## ORC3 (Origin recognition complex subunit 3), Homo sapiens (entries 1 to 239 of 479)

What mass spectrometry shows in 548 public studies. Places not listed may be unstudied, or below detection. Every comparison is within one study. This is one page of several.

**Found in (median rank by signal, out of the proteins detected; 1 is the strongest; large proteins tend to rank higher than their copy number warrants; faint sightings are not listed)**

• soleus muscle: #260 of 5800 (1 study)
• iPSC-derived midbrain progenitor cells: #680 of 6700 (1 study)
• testis: #1300 of 5700 (1 study)
• Flp-In T-REx 293 cells: #1600 of 8300 (1 study)
• OV81.2 cells: #1500 of 7200 (1 study)
• cultured breast cell line: #1600 of 6900 (1 study)
• D283 Med cells: #1800 of 9600 (1 study)
• embryonic stem cells: #1600 of 7200 (5 studies, 1300 to 3100)
• SNU-C5 cells (Homo sapiens with Escherichia coli): #1800 of 9100 (1 study)
• MDA-MB-231-LM2 cells: #1400 of 5600 (1 study)
• RC-K8 cells: #1700 of 7800 (1 study)
• OCI-Ly1 cells: #1800 of 7900 (1 study)
• LM2 cells: #1700 of 7400 (1 study)
• 1BR3-hTERT cells: #1800 of 7400 (1 study)
• VCaP cells: #1700 of 6300 (2 studies, 1500 to 1900)
• SW1710 cells: #1100 of 2500 (1 study)
• SNU-C5 cells: #1900 of 8000 (1 study)
• NCI-H929 cells: #2000 of 8500 (1 study)
• iPSC-derived neurons: #1900 of 8100 (3 studies, 1700 to 4700)
• iPSC-derived cardiac cells: #1800 of 6800 (1 study)
• RPMI-8226 cells: #1700 of 6200 (2 studies, 910 to 2500)
• SK-BR-3 cells: #1700 of 5600 (1 study)
• RT-112 cells: #1200 of 2600 (1 study)
• SNU-423 cells: #1900 of 6600 (1 study)
• iPS cells: #1400 of 3800 (4 studies, 1300 to 3500)
• KYSE-270 cells: #2200 of 8300 (1 study)
• SaOS-2 cells: #2000 of 7000 (1 study)
• OV231 cells: #2000 of 7200 (1 study)
• hESC-derived organoids: #2100 of 7200 (1 study)
• A673 cells: #1900 of 5900 (2 studies, 1500 to 2300)
• NCI-H660 cells: #2400 of 9500 (1 study)
• iPSC-derived cardiomyocytes: #2300 of 8600 (2 studies, 2200 to 2400)
• JJN-3 cells: #2300 of 8400 (1 study)
• stem cell-derived cerebral organoids: #1900 of 5600 (1 study)
• embryoid bodies: #2200 of 7200 (1 study)
• A549-hACE2 cells (Homo sapiens with Severe acute respiratory syndrome coronavirus 2): #2100 of 6700 (1 study)
• Huh7 cells (Homo sapiens with MERS coronavirus): #2200 of 6900 (1 study)
• A549-hACE2 cells: #2100 of 6700 (1 study)
• Ewing sarcoma xenograft tumors (Homo sapiens with Mus musculus): #2000 of 5600 (1 study)
• induced pluripotent stem cells: #2300 of 7700 (15 studies, middle half 1800 to 2500)
• HLE-B3 cells: #1800 of 4600 (1 study)
• giant cell tumor of bone cells: #2300 of 7000 (1 study)
• HCCLM3 cells: #2100 of 5800 (1 study)
• TIG-3 cells: #2200 of 6700 (1 study)
• NT2-D1 cells: #1900 of 4800 (1 study)
• iPSC-derived neuronal cells: #2400 of 7600 (1 study)
• Panc 10.05 cells: #2100 of 5500 (1 study)
• H460 cells: #2200 of 6500 (1 study)
• BLM cells: #2400 of 7700 (1 study)
• A549 cells (Homo sapiens with Human adenovirus C serotype 5): #2100 of 5600 (1 study)
• HT-1080 cells: #2500 of 8200 (1 study)
• 293T cells (Homo sapiens with Severe acute respiratory syndrome coronavirus 2): #2400 of 7600 (1 study)
• prostate tumor orthograft (Homo sapiens with Mus musculus): #1500 of 3000 (1 study)
• HEK293 Flp-In cells: #2600 of 8400 (1 study)
• COR-L24 cells: #2600 of 8500 (1 study)
• renal proximal tubular epithelial cells (Homo sapiens with BK polyomavirus): #2500 of 7500 (1 study)
• 293T cells: #2500 of 7600 (1 study)
• Hep3B2.1-7 cells: #2300 of 6600 (1 study)
• trophectoderm-like cells: #2700 of 8600 (1 study)
• HMy2.C1R cells: #2500 of 7700 (1 study)
• PSN1 cells: #2700 of 8900 (1 study)
• renal proximal tubular epithelial cells: #2500 of 7500 (1 study)
• SU.86.86 cells: #2600 of 7900 (1 study)
• KBM-7 cells: #2500 of 7500 (1 study)
• glioma stem cells: #2100 of 5300 (2 studies, 1400 to 2900)
• SK-MEL-147 cells: #2600 of 8000 (1 study)
• PC-3 and PC-3M cells: #1500 of 2600 (1 study)
• HUVEC-CS cells: #2300 of 5900 (1 study)
• ARPE-19 cells: #2400 of 6600 (2 studies, 830 to 4000)
• cultured cancer cells: #2700 of 8300 (1 study)
• RKO cells: #2500 of 7000 (5 studies, 2000 to 3000)
• MCF7 and T47D cells: #2600 of 7400 (1 study)
• osteosarcoma cells: #2500 of 7100 (1 study)
• Flp-In 293 cells: #2600 of 7700 (1 study)
• Huh7 cells (Homo sapiens with Severe acute respiratory syndrome coronavirus 2): #2600 of 7600 (1 study)
• H9 embryonic stem cells: #2000 of 4600 (1 study)
• naive pluripotent stem cells: #2000 of 4300 (1 study)
• NCI-H1568 cells: #2600 of 7200 (1 study)
• AsPC-1 cells: #2200 of 5300 (2 studies, 1800 to 2600)
• HEK293 cells: #2500 of 7000 (34 studies, middle half 2200 to 3200)
• Calu-3 cells (Homo sapiens with Severe acute respiratory syndrome coronavirus 2): #2600 of 7400 (4 studies, 2500 to 5000)
• GAMG cells: #2500 of 7000 (2 studies, 1700 to 3400)
• Huh7 cells: #2600 of 7400 (9 studies, middle half 1700 to 3100)
• TEX cells: #2500 of 6800 (1 study)
• urothelial cells (Homo sapiens with BK polyomavirus): #2700 of 7500 (1 study)
• UM-UC-3 cells: #2000 of 4100 (2 studies, 980 to 3000)
• WaGa cells (Homo sapiens with Merkel cell polyomavirus): #2000 of 4200 (1 study)
• OVCAR-3 cells: #2900 of 8700 (2 studies, 2000 to 3800)
• iPSC-derived neural cells: #2800 of 8300 (1 study)
• urothelial cells: #2700 of 7500 (1 study)
• RD cells: #2800 of 7700 (2 studies, 2500 to 3100)
• K029A cells: #2600 of 6600 (1 study)
• NCI-H1975 cells: #2800 of 7900 (1 study)
• U1 cells (Homo sapiens with Human immunodeficiency virus 1): #2500 of 6400 (1 study)
• bladder cancer cell lines: #2200 of 4900 (1 study)
• Merkel cell carcinoma xenograft tumor (Homo sapiens with Mus musculus): #3300 of 11000 (1 study)
• SW480 cells: #2800 of 7400 (6 studies, 1600 to 3200)
• SH-SY5Y cells: #2900 of 8000 (10 studies, middle half 2300 to 3100)
• HPAC cells: #2600 of 6100 (1 study)
• SK-N-BE(2) cells (Homo sapiens with Human alphaherpesvirus 3): #2400 of 5600 (1 study)
• colorectal cancer organoids: #2600 of 6400 (1 study)
• A549 cells (Homo sapiens with Influenza A virus): #2800 of 7100 (4 studies, 1000 to 3100)
• UT-7 cells: #2500 of 5900 (1 study)
• DLD-1 cells: #2900 of 7800 (4 studies, 1400 to 5600)
• JeKo-1 cells: #2500 of 5500 (1 study)
• MKL-1 cells (Homo sapiens with Merkel cell polyomavirus): #2100 of 3900 (1 study)
• NB1 cells: #3000 of 8300 (2 studies, 2600 to 3500)
• HCT116 cells: #2700 of 6300 (21 studies, middle half 2300 to 3000)
• LUHMES cells: #2300 of 4700 (2 studies, 2200 to 2400)
• iPSC-derived cardiomyocyte differentiation culture: #2200 of 4400 (1 study)
• HL-60 cells: #2500 of 5700 (3 studies, 2200 to 3500)
• CD4+ T cells: #3000 of 7700 (2 studies, 2400 to 3500)
• A2780 cells: #2900 of 7600 (2 studies, 2800 to 3100)
• T-REx-293 cells: #2800 of 7100 (2 studies, 2200 to 3500)
• K562 cells: #2700 of 6200 (17 studies, middle half 2300 to 2800)
• HEK293T cells: #2600 of 5700 (33 studies, middle half 2300 to 3200)
• HEK293T cells (Homo sapiens with Severe acute respiratory syndrome coronavirus 2): #2500 of 5200 (1 study)
• MDA-MB-468 cells: #2800 of 6700 (3 studies, 1700 to 3500)
• OE33 cells: #2300 of 4600 (2 studies, 2100 to 2500)
• LS180 cells: #3500 of 11000 (1 study)
• A431 cells: #3100 of 8000 (2 studies, 3000 to 3100)
• Ramos cells: #2800 of 6600 (3 studies, 2700 to 4000)
• A-498 cells: #3000 of 7400 (1 study)
• U937 cells: #2700 of 6100 (4 studies, 1700 to 3300)
• A549-ACE2 cells (Homo sapiens with Severe acute respiratory syndrome-related coronavirus): #2600 of 5700 (1 study)
• prostate cancer cells: #3200 of 8400 (2 studies, 2900 to 3400)
• RPE-1 cells: #2300 of 4600 (1 study)
• KCNR cells: #3200 of 8700 (1 study)
• cancer cell lines: #2900 of 6900 (2 studies, 2300 to 3500)
• A549 cells (Homo sapiens with Simian adenovirus Y25 with Severe acute respiratory syndrome coronavirus 2): #2800 of 6400 (1 study)
• Caco-2 cells (Homo sapiens with Severe acute respiratory syndrome coronavirus 2): #2400 of 4900 (3 studies, 2300 to 3000)
• hTERT RPE-1 cells: #3100 of 7800 (2 studies, 1800 to 4400)
• Huh7 cells (Homo sapiens with SARS coronavirus): #2800 of 6500 (1 study)
• SUM159PT cells: #2600 of 5600 (5 studies, 1400 to 3100)
• U2OS cells: #2800 of 6500 (14 studies, middle half 2300 to 3500)
• GP2d cells: #2800 of 6200 (1 study)
• HFFF-TERT fibroblasts (Homo sapiens with Human betaherpesvirus 5): #3000 of 7000 (2 studies, 2500 to 3400)
• SK-MEL-28 cells: #3700 of 11000 (1 study)
• Caco-2 cells: #2400 of 4500 (3 studies, 1700 to 2800)
• RS4;11 cells: #2700 of 5800 (1 study)
• MM.1S cells: #2900 of 6800 (5 studies, 1600 to 4300)
• HEL92.1.7 cells: #2700 of 5800 (1 study)
• cervical squamous cell carcinoma cells: #2900 of 6300 (1 study)
• pancreatic cancer cells: #2800 of 6300 (3 studies, 1300 to 3300)
• T2 cells: #2500 of 4700 (1 study)
• LS1034 cells: #3200 of 7900 (1 study)
• OVCAR-8 cells: #2900 of 6300 (2 studies, 2100 to 3700)
• MOLM-13 cells: #3200 of 7600 (2 studies, 3000 to 3300)
• HAP1 cells: #3100 of 7100 (10 studies, middle half 2200 to 3300)
• 1321N1 cells: #3800 of 11000 (1 study)
• THP-1 cells: #2900 of 6100 (7 studies, 2500 to 4000)
• NB4 cells: #2800 of 6000 (1 study)
• Mast97 cells: #3400 of 8700 (1 study)
• ChiPS4 cells: #2300 of 3900 (1 study)
• HFFF2 cells (Homo sapiens with Human betaherpesvirus 5): #3100 of 6800 (1 study)
• HMC3 cells: #3300 of 8100 (2 studies, 2400 to 4300)
• keratinocytes: #2400 of 4200 (1 study)
• LX-2 cells: #3200 of 7300 (2 studies, 3000 to 3400)
• PeTa cells: #2300 of 3700 (1 study)
• PEO1 cells: #3000 of 6300 (1 study)
• HaCaT cells: #3400 of 8400 (3 studies, 3000 to 3800)
• H1299 cells: #2900 of 5900 (2 studies, 2800 to 3000)
• KG-1 cells: #2900 of 6000 (1 study)
• MM6 cells: #2900 of 5900 (1 study)
• Kasumi-1 cells: #2700 of 5000 (2 studies, 2600 to 2700)
• CD34+ hematopoietic stem/progenitor cells: #3100 of 7000 (1 study)
• EOL-1 cells: #2900 of 5900 (1 study)
• BE(2)-C cells: #2800 of 5400 (2 studies, 2300 to 3200)
• naive T cells: #2800 of 5400 (1 study)
• MAST109 cells: #3500 of 8700 (1 study)
• T47D cells: #3000 of 6200 (2 studies, 1800 to 4200)
• MDA-MB-231 cells: #3000 of 6400 (15 studies, middle half 2100 to 3800)
• MO3.13 cells: #2100 of 3200 (1 study)
• SK-N-BE(2) cells: #3100 of 6600 (2 studies, 2500 to 3600)
• Jurkat cells: #3100 of 6700 (12 studies, middle half 2400 to 3500)
• A549 cells: #3200 of 6900 (19 studies, middle half 2700 to 4100)
• memory T cells: #2900 of 5500 (1 study)
• diffuse intrinsic pontine glioma cells: #2400 of 3800 (1 study)
• RH36 cells: #2500 of 4300 (1 study)
• urothelial tumoroids: #2400 of 3800 (1 study)
• SKM-1 cells: #3000 of 6000 (1 study)
• DU145 cells: #3000 of 6000 (1 study)
• A375 cells: #3400 of 8000 (5 studies, 2800 to 4000)
• mobilized peripheral blood CD34+ cells: #3500 of 8300 (1 study)
• blastocyst: #2900 of 5800 (1 study)
• neural progenitor cells: #3300 of 7300 (3 studies, 2000 to 4400)
• SK-N-BE(2)-C cells: #2700 of 4700 (1 study)
• OCI-AML5 cells: #3000 of 5900 (1 study)
• H441 cells: #3500 of 7700 (2 studies, 3000 to 4000)
• MCF-7 cells: #3300 of 7000 (14 studies, middle half 2700 to 4000)
• A549 cells (Homo sapiens with Severe acute respiratory syndrome coronavirus 2): #3100 of 6000 (2 studies, 2800 to 3300)
• HT-29 cells: #3600 of 8300 (4 studies, 2100 to 4100)
• mesenchymal stem cells: #3300 of 6900 (2 studies, 2000 to 4600)
• lymphoma cell lines: #3800 of 9100 (1 study)
• OCI-AML2 cells: #3100 of 6100 (1 study)
• HaCaT cells (Homo sapiens with Human alphaherpesvirus 1): #3000 of 5800 (1 study)
• ML-2 cells: #3000 of 5800 (1 study)
• urothelial tumor cells: #2400 of 3700 (1 study)
• A549-ACE2 cells: #3000 of 5700 (3 studies, 2900 to 3200)
• MEL202 R625G-DEG cells: #3500 of 7900 (1 study)
• AML cells: #3100 of 6000 (1 study)
• A549-ACE2 cells (Homo sapiens with Severe acute respiratory syndrome coronavirus 2): #3000 of 5700 (3 studies, 2400 to 3300)
• ME-1 cells: #3100 of 5800 (1 study)
• cerebral organoids: #3100 of 6100 (4 studies, 2000 to 4200)
• SD-1 cells: #3100 of 5700 (1 study)
• SEM cells: #3700 of 8100 (1 study)
• 143B cells: #2700 of 4500 (1 study)
• MIA PaCa-2 cells: #3200 of 6100 (7 studies, 1800 to 3500)
• gastric cancer cell lines: #3500 of 7500 (1 study)
• PLB-985 cells: #3200 of 5900 (1 study)
• LP-1 cells: #3700 of 8100 (1 study)
• HepAD38 cells: #2700 of 4400 (1 study)
• fibroblasts (Homo sapiens with human cytomegalovirus): #3300 of 6600 (1 study)
• colon cancer cells: #3200 of 6100 (1 study)
• OECM-1 cells: #3400 of 6700 (1 study)
• intestinal epithelial cell monolayers: #3100 of 5500 (1 study)
• tumor: #3300 of 6200 (1 study)
• SW620 cells: #3400 of 6800 (3 studies, 2600 to 3900)
• HEK293A cells: #2800 of 4400 (1 study)
• LM3 cells: #3000 of 5300 (1 study)
• Ishikawa cells: #3500 of 6800 (1 study)
• OPM-2 cells: #3800 of 8100 (1 study)
• KG-1a cells: #3300 of 6000 (1 study)
• fibroblasts (Homo sapiens with Human betaherpesvirus 5): #3500 of 6900 (1 study)
• HepG2 cells: #3700 of 7700 (13 studies, middle half 3200 to 4000)
• acute myeloid leukemia cells: #2800 of 4300 (1 study)
• SIG-M5 cells: #3200 of 5800 (1 study)
• 22Rv1 cells: #3100 of 5200 (3 studies, 2000 to 4400)
• bone marrow mesenchymal stem cells: #3600 of 7100 (1 study)
• LNCaP cells: #3400 of 6300 (3 studies, 3200 to 3600)
• HCT-15 cells: #3100 of 5400 (1 study)
• MV4-11 cells: #3700 of 7400 (3 studies, 3300 to 4400)
• TT cells: #3900 of 8100 (1 study)
• NCI-H2030 cells: #3200 of 5600 (2 studies, 2600 to 3900)
• medulloblastoma: #3800 of 7700 (2 studies, 3300 to 4300)
• peripheral blood leukemia cells: #3300 of 5600 (3 studies, 3200 to 3400)
• AC16 cells: #3500 of 6500 (2 studies, 3100 to 3900)
• OCI-AML3 cells: #3400 of 6000 (1 study)
• leukemic stem/progenitor cells: #3800 of 7800 (1 study)